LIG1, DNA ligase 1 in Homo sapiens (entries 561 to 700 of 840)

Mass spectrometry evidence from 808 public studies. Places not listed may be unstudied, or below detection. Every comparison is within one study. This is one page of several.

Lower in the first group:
- cortical organoids (BrainPhys medium) vs undifferentiated iPSCs — 10-week cortical organoids differentiated from human induced pluripotent stem cells vs human induced pluripotent stem cells (UCLiOO017-A-1 line) — 60× (n=3)
- p53 and p62 double knockdown vs control shRNA — cultured human cancer cells carrying mutant p53 R273H — 1.7× (n=2)
- STM METTL3 inhibitor vs DMSO — cultured human cells — 1.5× (n=4)
- 14 days of differentiation (PBS) vs undifferentiated — human neural stem cells differentiated in culture for 14 days vs human neural stem cells in culture — 1.8× (n=3)
- orthochromatic stage vs polychromatophilic stage — FACS-sorted erythroid cells from in vitro differentiation of human CD34+ hematopoietic stem and progenitor cells — 1.8× (n=4)
- doxycycline-induced EWSR1-ERG knockdown vs untreated — human EW-3 Ewing sarcoma cells with doxycycline-inducible EWSR1-ERG shRNA — 1.5× (n=3)
- HSV-1 infection 36 h vs 0 h — human gingival fibroblasts cultured in vitro — 1.7× (n=3)
- HSV-1 infection 48 h vs 0 h — human gingival fibroblasts cultured in vitro — 2.1× (n=3)
- HSV-1 infection 72 h vs 0 h — human gingival fibroblasts cultured in vitro — 1.8× (n=3)
- 5 µM FRB44 vs untreated — patient-derived GNS166 glioma stem cells cultured as adherent neural stem cell cultures — 1.8× (n=4)
- 5 µM FRB56 vs untreated — patient-derived GNS166 glioma stem cells cultured as adherent neural stem cell cultures — 1.9× (n=4)
- gefitinib-resistant HCC827/GR vs parental HCC827 — human HCC827 lung adenocarcinoma cells — 13× (n=3)
- TGFB1 (10 ng/mL, 48 h) vs untreated — human HCCLM3 hepatocellular carcinoma cells — 1.6× (n=3)
- miR-497-5p mimic vs negative control mimic — human HCT116 colorectal cancer cells — 1.5× (n=3)
- auxin-induced UPF1 depletion (24 h) vs DMSO — human HCT116 cells with auxin-inducible degron-tagged UPF1 — 1.6× (n=4)
- chronic heat stress 39 °C for 1 day vs 37 °C, wild type — human HEK293T cells — 2.9× (n=3)
- chronic heat stress 39 °C for 4 days vs 37 °C, wild type — human HEK293T cells — 3.3× (n=3)
- chronic heat stress 39 °C for 1 day vs 37 °C, Hsp90α knockout — human HEK293T cells — 1.6× (n=3)
- chronic heat stress 39 °C for 4 days vs 37 °C, Hsp90α knockout — human HEK293T cells — 2.4× (n=3)
- cPDS vs untreated — human HEK293T cells — 1.6× (n=5)
- NDUFB10 knockout vs wild type — human HEK293T cells — 1.5× (n=3)
- MVA infection with cytosine arabinoside (18 h) vs mock-infected — human HFFF-TERT telomerase-immortalised foreskin fibroblasts — 1.4× (n=2)
- HK83 Δtle5 Δglh vs wild-type HK83, both with A. actinomycetemcomitans JP2 — immortalized human gingival keratinocyte HGEK-16 cells — 2.5× (n=6)
- sodium butyrate (0.5 mM, 5 days) vs undifferentiated — human HL-60 clone 15 cells — 1.8× (n=4)
- sodium butyrate plus IL-5 (5 days) vs undifferentiated — human HL-60 clone 15 cells — 1.9× (n=4)
- narciclasine (24 h) vs DMSO — human HMC3 microglial cells — 1.9× (n=3)
- Torin2 (24 h) vs DMSO — human HMC3 microglial cells — 1.6× (n=3)
- LYN knockout vs wild type — secreted proteins in serum-free conditioned medium of human HS-5 bone marrow stromal cells — quantified only in LYN WT (n=3)
- CD44 siRNA knockdown vs control — human Hs578T breast cancer cells — 1.6× (n=3)
- PHD2 and GSTP1 double knockout vs control — human HT29 colorectal cancer cells — 2.6× (n=3)
- 25 µM mitragynine (24 h) vs DMSO vehicle — human HT-29 colorectal adenocarcinoma cells — quantified only in vehicle control (n=5)
- 50 µM mitragynine (24 h) vs DMSO vehicle — human HT-29 colorectal adenocarcinoma cells — 2.3× (n=5)
- replicative senescent vs proliferative — NP-40-insoluble fraction of human IMR90 lung fibroblasts — 2× (n=4)
- replicative senescent vs proliferative, both ATP-supplemented — NP-40-insoluble fraction of human IMR90 lung fibroblasts — 2.3× (n=4)
- replicative senescent vs proliferative — NP-40-soluble fraction of human IMR90 lung fibroblasts — 1.8× (n=4)
- replicative senescent vs proliferative, both ATP-supplemented — NP-40-soluble fraction of human IMR90 lung fibroblasts — 1.8× (n=4)
- replicative senescent vs proliferative — total lysate of human IMR90 lung fibroblasts — 1.8× (n=4)
- Inflachromene (5 days) vs untreated — proliferative early-passage human IMR90 lung fibroblasts — 7.3× (n=3)
- serum starvation (0.01% FBS, 1 day) vs complete medium — proliferative early-passage human IMR90 lung fibroblasts — 6.6× (n=3)
- hydrogen peroxide (2 h, lysed 24 h later) vs untreated — proliferative early-passage human IMR90 lung fibroblasts — 2.1× (n=3)
- replicative senescence vs proliferative cells — human IMR90 lung fibroblasts — 1.8× (n=4)
- induced hepatocytes vs iPSCs, both control — induced hepatocytes differentiated from human iPSCs in culture vs human induced pluripotent stem cells — 7.6× (n=5)
- Ngn2-induced neurons (18 days) vs hiPSCs — human hiPSC-derived Ngn2-induced neurons vs human hiPSCs — 7.5× (n=2)
- day 8 vs day 0 of neuronal differentiation — H9 human embryonic stem cells differentiating into induced neurons by NGN2 induction — 1.5× (n=2)
- day 10 vs day 0 of neuronal differentiation — H9 human embryonic stem cells differentiating into induced neurons by NGN2 induction — 1.3× (n=2)
- day 12 vs day 0 of neuronal differentiation — H9 human embryonic stem cells differentiating into induced neurons by NGN2 induction — 1.6× (n=2)
- day 7 of neuronal induction vs undifferentiated iPSCs — human iPSC-derived cells carrying doxycycline-inducible NGN2, cultured feeder-free — 10× (n=3)
- day 14 of neuronal induction vs undifferentiated iPSCs — human iPSC-derived cells carrying doxycycline-inducible NGN2, cultured feeder-free — 5.1× (n=3)
- day 60 vs day 5 of maturation, wild type — human iPSC-derived cardiomyocytes — 5.1× (n=3)
- day 60 vs day 5 of maturation, cTnC D65A mutant — human iPSC-derived cardiomyocytes — 6.3× (n=3)
- iPSC-derived endothelial cells (day 21) vs undifferentiated iPSCs — human iPSC-derived endothelial cells vs human induced pluripotent stem cells — 6.8× (n=3)
- day 17 of differentiation vs day 0 — human induced pluripotent stem cells differentiated into keratinocytes in culture — 4.2× (n=5)
- day 3 of neuronal differentiation vs undifferentiated iPSCs — human KOLF2.1J iPSCs differentiated into neurons in culture — 1.7× (n=5)
- day 7 of neuronal differentiation vs undifferentiated iPSCs — human KOLF2.1J iPSCs differentiated into neurons in culture — 13× (n=5)
- day 10 of neuronal differentiation vs undifferentiated iPSCs — human KOLF2.1J iPSCs differentiated into neurons in culture — 14× (n=5)
- day 14 of neuronal differentiation vs undifferentiated iPSCs — human KOLF2.1J iPSCs differentiated into neurons in culture — 14× (n=5); this study has 2 more such comparisons
- day 5 vs day 0 of doxycycline-induced NGN3 differentiation — human NGN3-inducible iPSC-derived neurons (NGN3m line) differentiated in culture — 7.7× (n=3)
- day 5 vs day 3 of doxycycline-induced NGN3 differentiation — human NGN3-inducible iPSC-derived neurons (NGN3m line) differentiated in culture — 6.3× (n=3)
- day 4 of differentiation vs day 0 iPSCs — human Ff-I01 iPSCs differentiated into hepatocyte-like cells in 2D culture — 4.7× (n=2)
- day 7 of differentiation vs day 0 iPSCs — human Ff-I01 iPSCs differentiated into hepatocyte-like cells in 2D culture — 5.1× (n=3)
- day 9 of differentiation vs day 0 iPSCs — human Ff-I01 iPSCs differentiated into hepatocyte-like cells in 2D culture — 4.3× (n=3)
- day 11 of differentiation vs day 0 iPSCs — human Ff-I01 iPSCs differentiated into hepatocyte-like cells in 2D culture — 5.1× (n=3); this study has 3 more such comparisons
- basal-out suspension culture vs Matrigel culture, both in differentiation medium for 6 days — human jejunal enteroids derived from adult stem cells — 3.4× (n=4)
- apical-out suspension culture vs Matrigel culture, both in differentiation medium for 6 days — human jejunal enteroids derived from adult stem cells — 19× (n=4)
- CTL019 CAR-T cells (3 days) vs no CAR-T cells, non-targeting control — human JeKo-1 mantle cell lymphoma cells with CRISPR activation — 1.6× (n=3)
- PMA vs untreated, in SNORD127-inactivated cells — human K562 cells with SNORD127 gene inactivated — 2× (n=3)
- PMA vs untreated, in SNORD98-inactivated cells — human K562 cells with SNORD98 gene inactivated — 1.8× (n=4)
- PMA vs untreated, in SNORD91A-inactivated cells — human K562 cells with SNORD91A gene inactivated — 2.1× (n=4)
- heat shock (0 h recovery) vs mock shock — NP-40-soluble proteins of human K562 cells — 1.4× (n=3)
- heat shock (1 h recovery) vs mock shock — NP-40-soluble proteins of human K562 cells — 1.4× (n=3)
- heat shock (2 h recovery) vs mock shock — NP-40-soluble proteins of human K562 cells — 1.3× (n=3)
- heat shock (3 h recovery) vs mock shock — NP-40-soluble proteins of human K562 cells — 1.3× (n=3)
- differentiation day 1 (24 h) vs proliferating myoblasts (day -1) — immortalized human KM155C25 skeletal muscle satellite cells — 1.8× (n=3)
- differentiation day 2 (48 h) vs proliferating myoblasts (day -1) — immortalized human KM155C25 skeletal muscle satellite cells — 2.3× (n=3)
- differentiation day 3 (72 h) vs proliferating myoblasts (day -1) — immortalized human KM155C25 skeletal muscle satellite cells — 2.8× (n=3)
- differentiation day 4 (96 h) vs proliferating myoblasts (day -1) — immortalized human KM155C25 skeletal muscle satellite cells — 3× (n=3)
- LNCaP prostate cancer cells vs benign RWPE-1 cells, both in MEM — human LNCaP prostate cancer cells vs human RWPE-1 benign prostate epithelial cells — 1.8× (n=3)
- 10 nM R1881 vs ethanol vehicle — human LNCaP cells grown in charcoal-stripped serum medium — 4× (n=3)
- day 15 of differentiation vs day 0, wild type — human LUHMES cells differentiated towards neurons in culture — 5.4× (n=3)
- FGF2 (24 h) vs control — human MCF-7 breast cancer cells — 1.9× (n=3)
- FGF4 (24 h) vs control — human MCF-7 breast cancer cells — 1.9× (n=3)
- STARD7 shRNA knockdown vs control shRNA — human MCF7 breast cancer cells — 2.4× (n=3)
- palbociclib (7 days) vs DMSO, in serum-containing medium — human MDA-MB-231 breast cancer cells — 3.1× (n=2)
- palbociclib (7 days) vs DMSO, serum-free medium for the last 24 h — human MDA-MB-231 breast cancer cells — 3.2× (n=3)
- radioresistant vs parental (radiosensitive) — human MDA-MB-231 triple-negative breast cancer cells — 1.5× (n=3)
- doxycycline-induced CTTN knockdown vs uninduced — Mel-167 circulating melanoma tumor cell line with doxycycline-inducible CTTN shRNA — 1.9× (n=3)
- doxycycline-induced EWSR1-FLI1 knockdown vs untreated — human MHH-ES-1 Ewing sarcoma cells with doxycycline-inducible EWSR1-FLI1 shRNA — 2.2× (n=3)
- JPH203 vs untreated — human MIA PaCa-2 pancreatic cancer cells — 1.5× (n=3)
- palbociclib (24 h) vs DMSO — human MM.1S multiple myeloma cells — 1.6× (n=2)
- YKL-06-102 (24 h) vs DMSO — human MM.1S multiple myeloma cells — 1.4× (n=2)
- PMA (96 h) vs untreated — human MO3.13 oligodendroglial cell line — 1.6× (n=3)
- PMA vs untreated — human MO3.13 oligodendroglial cell line — 2.2× (n=3)
- 100 nM crenolanib vs DMSO control — human MOLM-14 acute myeloid leukemia cells — 1.3× (n=3)
- crenolanib plus HPI-1 combination vs DMSO control — human MOLM-14 acute myeloid leukemia cells — 1.6× (n=3)
- IFN-γ (48 h) vs no IFN-γ, both with PTP4A1 siRNA — human NCI-H1944 lung adenocarcinoma cells — 1.6× (n=3)
- DOT1L inhibitor plus EZH2 inhibitor vs DMSO — human OCI-Ly18 diffuse large B cell lymphoma cells — 1.8× (n=4)
- doxycycline-induced CDS2 knockout vs DMSO vehicle — human OMM2.5 uveal melanoma cells expressing Cas9 with a doxycycline-inducible CDS2 sgRNA — 2× (n=3)
- BCL2 inhibitor (72 h) vs DMSO — human high-grade serous ovarian cancer cells — 5.3× (n=3)
- RMC-7977 (168 h) vs DMSO — human PANC-1 pancreatic cancer cells — 1.7× (n=3)
- sotorasib (5 days) vs DMSO — human pancreatic ductal adenocarcinoma cells — 1.9× (n=3)
- day 59 duct-like organoids vs day 13 pancreatic progenitors — pancreatic cells differentiated in vitro from human embryonic stem cell line HUES8 — 2.1× (n=3)
- compound T (48 h) vs DMSO — human PC3 cells — 1.6× (n=3)
- β-boswellic acid (50 µM, 48 h) vs untreated — human PC-3 prostate cancer cells — 2× (n=3)
- doxycycline-induced EWSR1-FLI1 knockdown vs untreated — human RD-ES Ewing sarcoma cells with doxycycline-inducible EWSR1-FLI1 shRNA — 1.9× (n=3)
- day 3 vs day 0 of neuronal induction, 2D culture — human ReNcell neural stem cells differentiated into neurons — 4.4× (n=2)
- day 8 vs day 0 of neuronal induction, 2D culture — human ReNcell neural stem cells differentiated into neurons — 5× (n=2)
- day 18 vs day 0 of neuronal induction, 2D culture — human ReNcell neural stem cells differentiated into neurons — 3.3× (n=2)
- day 3 vs day 0 of neuronal induction, 3D culture — human ReNcell neural stem cells differentiated into neurons — 2× (n=2); this study has 2 more such comparisons
- palbociclib 6 days vs 2 days — human RPE1 cells arrested in G1 with palbociclib — 1.6× (n=3)
- differentiated vs undifferentiated, wild type — human SH-SY5Y neuroblastoma cells — 1.9× (n=3)
- FT671 vs DMSO, undifferentiated — human SH-SY5Y neuroblastoma cells — 3.2× (n=3)
- retinoic acid then retinoic acid plus TPA in 10% FBS for 6 days vs undifferentiated — human SH-SY5Y neuroblastoma cells — 1.9× (n=3)
- differentiation for 10 days vs undifferentiated, wild type — human SH-SY5Y neuroblastoma cells — 7.3× (n=3)
- 10-fold excess cysteine vs complete medium (24 h) — human SKBR3 cells — 1.9× (n=3)
- doxycycline-induced EWSR1-FLI1 knockdown vs untreated — human SK-ES-1 Ewing sarcoma cells with doxycycline-inducible EWSR1-FLI1 shRNA — 1.5× (n=3)
- FB23-2 (8 µM, 24 h) vs DMSO — patient-derived SU-DIPGXIII diffuse midline glioma cells — 2.6× (n=3)
- MZ1-resistant vs parental — human SUM159 breast cancer cells — 1.7× (n=4)
- hypoxia vs normoxia, both at pH 6.4 — human SW1222 colorectal cancer cells — 1.7× (n=3)
- acidic pH 6.4 vs pH 7.4, both in hypoxia — human SW1222 colorectal cancer cells — 1.8× (n=3)
- oxaliplatin vs untreated, both with OGT knockdown — human SW620 colorectal cancer cells — quantified only in siOGT (n=3)
- SW620 vs SW480 cells — human SW620 colorectal adenocarcinoma cells vs human SW480 colorectal adenocarcinoma cells — 1.6× (n=3)
- chronic vs acute stimulation at day 6 — in vitro stimulated primary human T cells — 1.6× (n=3)
- day 60 vs day 40 — intact dorsal forebrain-enriched telencephalic organoids grown from human H9 embryonic stem cells — 1.5× (n=3)
- PMA-differentiated M0 macrophages vs undifferentiated THP-1 monocytes — PMA-differentiated human THP-1 macrophages vs human THP-1 cells — 2.3× (n=3)
- CPSF6 knockdown vs non-silencing control, both at 37 °C — human U-2 OS osteosarcoma cells — 2× (n=4)
- CPSF6 knockdown vs non-silencing control, both at 39 °C — human U-2 OS osteosarcoma cells — 2.1× (n=4)
- TBXT-inhibiting DARPin D4 vs control DARPin E3_5, both with non-targeting sgRNA — human UM-Chor1 chordoma cells expressing Cas9 — 2.8× (n=3)
- TBXT-inhibiting DARPin D4 vs control DARPin E3_5, both with IGFBP3 knockout — human UM-Chor1 chordoma cells expressing Cas9 — 2.8× (n=3)
- 100 mM ethanol for 48 h vs untreated — human VL-17A cells (HepG2 derivative overexpressing alcohol dehydrogenase and CYP2E1) — 2× (n=5)
- TA shRNA knockdown vs no knockdown, both with doxycycline for 9 days — human WaGa Merkel cell carcinoma cells — 6× (n=3)
- TA shRNA knockdown vs wild type (10 days) — human WaGa Merkel cell carcinoma cells — 6.8× (n=3)
- etoposide-resistant WERI-ETOR vs parental WERI-RB1 — human WERI-RB1 retinoblastoma cells — 1.6× (n=5)
- aging vs control — human WI-38 fibroblast cells — 6.5×

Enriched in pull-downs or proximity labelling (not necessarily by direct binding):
- EdU-biotin nascent DNA pull-down vs no biotin-azide control — nascent DNA iPOND pull-downs from human HCT116 cells — quantified only in untreated (n=3)
- MAFG miniTurbo pull-down (DMSO) vs NLS-miniTurbo control — streptavidin pull-downs of biotinylated proteins from human HEK293T cells expressing miniTurbo fusions — 8.8× (n=2)
- Af1521 beads vs empty beads, with wild-type PARP14 expressed — Af1521 macrodomain pull-downs from human HEK293T cells expressing YFP-PARP14 vs empty control-bead pull-downs from human HEK293T cells expressing YFP-PARP14 — 8.6× (n=5, technical repeats)
- Af1521 beads vs empty beads, with macrodomain 1 mutant PARP14 expressed — Af1521 macrodomain pull-downs from human HEK293T cells expressing YFP-PARP14 vs empty control-bead pull-downs from human HEK293T cells expressing YFP-PARP14 — 11× (n=5, technical repeats)
- APEX2-lamin A fusion vs free APEX2 — streptavidin pull-downs of biotinylated proteins from live human HEK293T cells expressing APEX2 constructs — 2.6× (n=4)
- SunTag-lamin A vs untagged lamin A — streptavidin pull-downs from paraformaldehyde-fixed human HEK293T cells expressing lamin A, labelled in trans with scFv-APEX2 — 2× (n=3)
- NUDT5-3xFlag pull-down vs untagged control pull-down — anti-FLAG pull-downs from human HEK293T cells — 8.9× (n=3, technical repeats)